== Danio rerio hadh – Hydroxyacyl-coenzyme A dehydrogenase, mitochondrial [Q6DI22] ==

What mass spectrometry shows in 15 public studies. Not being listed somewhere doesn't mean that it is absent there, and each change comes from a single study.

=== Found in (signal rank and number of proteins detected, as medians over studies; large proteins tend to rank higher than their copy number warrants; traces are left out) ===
• ventricle; #84 of 5000 (1 study)
• atrium; #110 of 5300 (1 study)
• heart; #82 of 1200 (1 study)
• heart atrium; #73 of 830 (1 study)
• liver; #200 of 3000 (2 studies, 200 to 210)
• heart ventricle; #130 of 440 (1 study)
• larval trunk; #510 of 5700 (1 study)
• eye; #480 of 2700 (1 study)
• endothelial cells; #460 of 2000 (1 study)
• PAC2 cells; #1000 of 6400 (1 study)
• testis; #450 of 1100 (1 study)
• embryo; #840 of 2700 (2 studies, 830 to 840)
• gastrointestinal tract; #880 of 1700 (1 study)
• sperm; #2500 of 4700 (1 study)

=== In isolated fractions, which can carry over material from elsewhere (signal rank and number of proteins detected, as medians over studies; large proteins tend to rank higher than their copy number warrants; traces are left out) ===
• skeletal muscle, mitochondria; #190 of 1100 (1 study)
• retina photoreceptors, outer segments; #250 of 1000 (1 study)